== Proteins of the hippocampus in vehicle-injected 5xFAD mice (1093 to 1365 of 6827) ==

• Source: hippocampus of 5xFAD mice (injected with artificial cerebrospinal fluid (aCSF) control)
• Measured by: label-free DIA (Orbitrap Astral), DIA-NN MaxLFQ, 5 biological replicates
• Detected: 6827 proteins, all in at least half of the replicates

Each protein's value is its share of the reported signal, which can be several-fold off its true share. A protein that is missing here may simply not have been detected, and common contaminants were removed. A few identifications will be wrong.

1093. Sh3bgrl2 [130 ppm]
1094. Hepacam [130 ppm]
1095. Bola2 [130 ppm]
1096. Plbd2 [130 ppm]
1097. Thumpd1 [130 ppm]
1098. Fsd1 [130 ppm]
1099. Copb2 [130 ppm]
1100. Mt-Cyb [130 ppm]
1101. Hgs [130 ppm]
1102. Cops8 [130 ppm]
1103. Itpa [130 ppm]
1104. Btbd8 [130 ppm]
1105. Cox7a2l [130 ppm]
1106. Cyb5r1 [130 ppm]
1107. Septin9 [130 ppm]
1108. Uso1 [130 ppm]
1109. Gfus [130 ppm]
1110. Clasp2 [130 ppm]
1111. Exoc7 [130 ppm]
1112. Psmc3 [130 ppm]
1113. Ndufb6 [130 ppm]
1114. Map1lc3a [130 ppm]
1115. Afg3l2 [130 ppm]
1116. Thyn1 [130 ppm]
1117. Psmb4 [130 ppm]
1118. Pcnx1 [130 ppm]
1119. Cnpy2 [130 ppm]
1120. Timm44 [130 ppm]
1121. Lxn [130 ppm]
1122. Ptpn23 [130 ppm]
1123. Pak3 [130 ppm]
1124. Gsk3b [130 ppm]
1125. Polr2m [130 ppm]
1126. Acat2 [130 ppm]
1127. Epb41l3 [130 ppm]
1128. Psmd5 [130 ppm]
1129. Plxna1 [130 ppm]
1130. Rhob [130 ppm]
1131. Chst2 [130 ppm]
1132. Ermn [130 ppm]
1133. Kpna3 [130 ppm]
1134. Tspan2 [130 ppm]
1135. Cct2 [130 ppm]
1136. Cntn1 [130 ppm]
1137. Cmtm4 [130 ppm]
1138. Ndufs5 [130 ppm]
1139. Ppm1h [130 ppm]
1140. Hapln2 [130 ppm]
1141. Bag5 [130 ppm]
1142. Stk24 [130 ppm]
1143. Ado [130 ppm]
1144. Gsk3a [130 ppm]
1145. Uba3 [130 ppm]
1146. Eef1b [130 ppm]
1147. Arhgdib [130 ppm]
1148. Faah [130 ppm]
1149. Map2k4 [130 ppm]
1150. Arl2 [130 ppm]
1151. Fdps [130 ppm]
1152. Chmp2a [130 ppm]
1153. Idi1 [130 ppm]
1154. Eef1d [120 ppm]
1155. Ssr1 [120 ppm]
1156. Acyp2 [120 ppm]
1157. Pck2 [120 ppm]
1158. Gpr37 [120 ppm]
1159. Mdp1 [120 ppm]
1160. Paox [120 ppm]
1161. Cox6a1 [120 ppm]
1162. Cltb [120 ppm]
1163. Denr [120 ppm]
1164. Epn2 [120 ppm]
1165. Slc22a17 [120 ppm]
1166. Nmral1 [120 ppm]
1167. Prep [120 ppm]
1168. Stx12 [120 ppm]
1169. Nit2 [120 ppm]
1170. Lamp1 [120 ppm]
1171. Stk39 [120 ppm]
1172. Xpnpep1 [120 ppm]
1173. Tmx3 [120 ppm]
1174. Ptpra [120 ppm]
1175. Cdv3 [120 ppm]
1176. Cuta [120 ppm]
1177. Chil3 [120 ppm]
1178. Snx2 [120 ppm]
1179. Mtch1 [120 ppm]
1180. Slc25a1 [120 ppm]
1181. Reep2 [120 ppm]
1182. Cryl1 [120 ppm]
1183. Rgs7 [120 ppm]
1184. Lgi1 [120 ppm]
1185. Mpc2 [120 ppm]
1186. Gclm [120 ppm]
1187. Pfkl [120 ppm]
1188. Plcl2 [120 ppm]
1189. Nqo2 [120 ppm]
1190. Lrpprc [120 ppm]
1191. Rgs10 [120 ppm]
1192. Prkar2b [120 ppm]
1193. Pkig [120 ppm]
1194. Anxa6 [120 ppm]
1195. Itgb5 [120 ppm]
1196. Uqcrh [120 ppm]
1197. Ggt7 [120 ppm]
1198. Fam177a1 [120 ppm]
1199. Ppp1cb [120 ppm]
1200. Was [120 ppm]
1201. Serpina3n [120 ppm]
1202. Necab2 [120 ppm]
1203. Gbp2 [120 ppm]
1204. Ddah2 [120 ppm]
1205. Eif5 [120 ppm]
1206. Acsf2 [120 ppm]
1207. Nlgn2 [120 ppm]
1208. Dnajc8 [120 ppm]
1209. Pccb [120 ppm]
1210. Cops7a [120 ppm]
1211. Wfs1 [120 ppm]
1212. Gria1 [120 ppm]
1213. Acot1 [120 ppm]
1214. Bzw1 [120 ppm]
1215. Dcakd [120 ppm]
1216. Uchl3 [120 ppm]
1217. Ndufa8 [120 ppm]
1218. Gpx4 [120 ppm]
1219. Auh [120 ppm]
1220. Diras1 [120 ppm]
1221. Aifm1 [120 ppm]
1222. Cnr1 [120 ppm]
1223. Mfn2 [120 ppm]
1224. Dhdh [120 ppm]
1225. Tagln [120 ppm]
1226. Mpdu1 [120 ppm]
1227. Rtn4ip1 [120 ppm]
1228. Timm10 [120 ppm]
1229. Cfap36 [120 ppm]
1230. Cd34 [120 ppm]
1231. Kifbp [120 ppm]
1232. Sms [120 ppm]
1233. H1-4 [120 ppm]
1234. Rab3b [120 ppm]
1235. Chchd3 [110 ppm]
1236. Ifit3 [110 ppm]
1237. Atp6v1d [110 ppm]
1238. Plxna4 [110 ppm]
1239. Lactb [110 ppm]
1240. Cnn3 [110 ppm]
1241. Paip1 [110 ppm]
1242. Isyna1 [110 ppm]
1243. Stmn2 [110 ppm]
1244. Serpine2 [110 ppm]
1245. Svip [110 ppm]
1246. Npc2 [110 ppm]
1247. Gabra1 [110 ppm]
1248. Scn2a [110 ppm]
1249. Rabif [110 ppm]
1250. Ndufaf3 [110 ppm]
1251. Shmt2 [110 ppm]
1252. Ist1 [110 ppm]
1253. Appl1 [110 ppm]
1254. Erp44 [110 ppm]
1255. Trp53i11 [110 ppm]
1256. Cisd2 [110 ppm]
1257. Hexa [110 ppm]
1258. Ap2m1 [110 ppm]
1259. Tmod2 [110 ppm]
1260. Akap5 [110 ppm]
1261. Ehd4 [110 ppm]
1262. Slc27a1 [110 ppm]
1263. Mtap [110 ppm]
1264. Nfu1 [110 ppm]
1265. Gpt [110 ppm]
1266. Ggct [110 ppm]
1267. Gsn [110 ppm]
1268. Slc27a4 [110 ppm]
1269. Gk [110 ppm]
1270. Hsd17b4 [110 ppm]
1271. Irgm1 [110 ppm]
1272. Chp1 [110 ppm]
1273. Cat [110 ppm]
1274. Hacd3 [110 ppm]
1275. Sort1 [110 ppm]
1276. Dst [110 ppm]
1277. Mlec [110 ppm]
1278. Exoc4 [110 ppm]
1279. Naa15 [110 ppm]
1280. Sec23ip [110 ppm]
1281. Plppr4 [110 ppm]
1282. Nmt1 [110 ppm]
1283. Lrp1b [110 ppm]
1284. Cul2 [110 ppm]
1285. Nln [110 ppm]
1286. Tsnax [110 ppm]
1287. Nipsnap1 [110 ppm]
1288. Shroom2 [110 ppm]
1289. Tsc22d4 [110 ppm]
1290. Atxn10 [110 ppm]
1291. Tln2 [110 ppm]
1292. Rack1 [110 ppm]
1293. Rbbp9 [110 ppm]
1294. Hsd11b1 [110 ppm]
1295. Tmem263 [110 ppm]
1296. Akap12 [110 ppm]
1297. Hsd17b11 [110 ppm]
1298. Necap2 [110 ppm]
1299. Gnpda2 [110 ppm]
1300. Timm8a1 [110 ppm]
1301. As3mt [110 ppm]
1302. Mesd [110 ppm]
1303. Fis1 [110 ppm]
1304. Atad1 [110 ppm]
1305. Igf2r [110 ppm]
1306. Pfdn6 [110 ppm]
1307. Sec14l2 [100 ppm]
1308. Cd68 [100 ppm]
1309. Ergic1 [100 ppm]
1310. Nudt4 [100 ppm]
1311. Prodh [100 ppm]
1312. Rnmt [100 ppm]
1313. Tsr2 [100 ppm]
1314. Itgb2 [100 ppm]
1315. Fkbp4 [100 ppm]
1316. C1qc [100 ppm]
1317. Nup155 [100 ppm]
1318. Poglut1 [100 ppm]
1319. Cul5 [100 ppm]
1320. Rdh11 [100 ppm]
1321. Mpp1 [100 ppm]
1322. Slc27a3 [100 ppm]
1323. Tprg1l [100 ppm]
1324. Slc24a2 [100 ppm]
1325. Psmc5 [100 ppm]
1326. Ighg2b [100 ppm]
1327. Slc38a3 [100 ppm]
1328. Rsu1 [100 ppm]
1329. Gnpda1 [100 ppm]
1330. Acp6 [100 ppm]
1331. Gga1 [100 ppm]
1332. Slc39a12 [100 ppm]
1333. Eif4e [100 ppm]
1334. Psmc4 [100 ppm]
1335. Iscu [100 ppm]
1336. Dcun1d1 [100 ppm]
1337. Strap [100 ppm]
1338. Hmgcs1 [100 ppm]
1339. Sptbn2 [100 ppm]
1340. Plk1 [100 ppm]
1341. Arfip2 [100 ppm]
1342. Stxbp6 [100 ppm]
1343. Ngef [100 ppm]
1344. Mtfp1 [100 ppm]
1345. Pla2g7 [100 ppm]
1346. Arl1 [100 ppm]
1347. Tuba8 [100 ppm]
1348. Rufy3 [100 ppm]
1349. Capg [100 ppm]
1350. Trappc3 [100 ppm]
1351. Akr1e2 [100 ppm]
1352. Ppp1cc [100 ppm]
1353. Flot1 [100 ppm]
1354. Mcrip1 [99 ppm]
1355. Twf2 [99 ppm]
1356. Anxa4 [99 ppm]
1357. Abr [99 ppm]
1358. Nup93 [99 ppm]
1359. Ube2o [99 ppm]
1360. Aco1 [99 ppm]
1361. Coa7 [98 ppm]
1362. Trir [98 ppm]
1363. Snx5 [98 ppm]
1364. Aldh3b1 [98 ppm]
1365. Akr7a2 [98 ppm]